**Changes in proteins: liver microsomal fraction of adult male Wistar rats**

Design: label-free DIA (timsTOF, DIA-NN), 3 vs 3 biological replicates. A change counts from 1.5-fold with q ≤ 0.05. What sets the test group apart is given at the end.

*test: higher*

| gene | protein id | name | fold change | replicates agreeing | q |
| --- | --- | --- | --- | --- | --- |
| H1-1 | D4A3K5 | Histone H1.1 | 4.9× | 3/3 | 0.04 |
| Gstm3 | D3ZVQ8 | Glutathione S-transferase | 4× | 2/2 | 0.04 |
| Cct8 | D4ACB8 | T-complex protein 1 subunit theta | 2.9× | 3/3 | 0.02 |
| Cct2 | Q5XIM9 | T-complex protein 1 subunit beta | 2.7× | 3/3 | 0.02 |
| Tpp2 | Q64560 | Tripeptidyl-peptidase 2 | 2.7× | 3/3 | 0.02 |
| Dnttip2 | D3ZHM7 | Deoxynucleotidyltransferase, terminal, interacting protein 2 | 2.7× | 3/3 | 0.03 |
| Cct7 | A0A8I6AR12 | T-complex protein 1 subunit eta | 2.6× | 3/3 | 0.02 |
| Cct5 | Q68FQ0 | T-complex protein 1 subunit epsilon | 2.5× | 3/3 | 0.02 |
| Adra1b | Q6IRH4 | Alpha-1B adrenergic receptor | 2.5× | 3/3 | 0.04 |
| Cct4 | Q7TPB1 | T-complex protein 1 subunit delta | 2.4× | 3/3 | 0.02 |
| Cct6a | A0A8I5ZY35 | Chaperonin containing TCP1 subunit 6A | 2.3× | 3/3 | 0.02 |
| Tcp1 | P28480 | T-complex protein 1 subunit alpha | 2.3× | 3/3 | 0.04 |
| Wbp11 | Q5PQQ2 | WW domain-binding protein 11 | 2.1× | 3/3 | 0.04 |
| Atp6v1g1 | A0A8I6B3N3 | V-type proton ATPase subunit G | 2.1× | 3/3 | 0.04 |
| Cct3 | Q6P502 | T-complex protein 1 subunit gamma | 2.1× | 3/3 | 0.04 |
| Arf4 | A0A8I6AL60 | ADP-ribosylation factor 4 | 2.1× | 3/3 | 0.04 |
| Lsm6 | D3ZG07 | U6 snRNA-associated Sm-like protein LSm6 | 2.1× | 3/3 | 0.04 |
| Trappc3 | Q5U1Z2 | Trafficking protein particle complex subunit 3 | 2× | 3/3 | 0.04 |

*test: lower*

| symbol | accession | description | fold change | replicates agreeing | q |
| --- | --- | --- | --- | --- | --- |
| Cyp17a1 | P11715 | Steroid 17-alpha-hydroxylase/17,20 lyase | 3.1× | 3/3 | 0.02 |
| Plcb1 | P10687 | 1-phosphatidylinositol 4,5-bisphosphate phosphodiesterase beta-1 | 2.5× | 3/3 | 0.04 |
| Ddx39b | Q63413 | Spliceosome RNA helicase Ddx39b | 2.3× | 3/3 | 0.04 |
| Dhrs7 | D4A0T8 | Dehydrogenase/reductase 7 | 2.2× | 3/3 | 0.05 |

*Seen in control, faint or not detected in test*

| gene | protein id | protein | replicates detected |
| --- | --- | --- | --- |
| Spty2d1 | A0A8I6AF29 | Protein SPT2 homolog | 3/3 |

The two groups: amphetamine (4 mg/kg daily, 10 days) vs saline control. Male Wistar rats were injected intraperitoneally with amphetamine (4 mg/kg) or saline once a day for 10 days, and microsomal membranes were isolated from their livers. Amphetamine is a psychostimulant that releases dopamine and noradrenaline, and it is metabolised in the liver largely by cytochrome P450 enzymes.

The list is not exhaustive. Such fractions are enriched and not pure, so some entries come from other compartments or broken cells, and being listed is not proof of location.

The clearest theme among the increases is the TRiC/CCT chaperonin, with Tcp1 and Cct2 to Cct8 all roughly two- to threefold higher, along with Gstm3 and tripeptidyl-peptidase 2. Rats given morphine on the same schedule show a very similar shift, so much of this pattern may reflect a shared response to chronic drug treatment and not something specific to amphetamine. Histones such as H1.1 are nuclear proteins carried into this crude membrane fraction, so changes in them may partly reflect how much chromatin was co-isolated.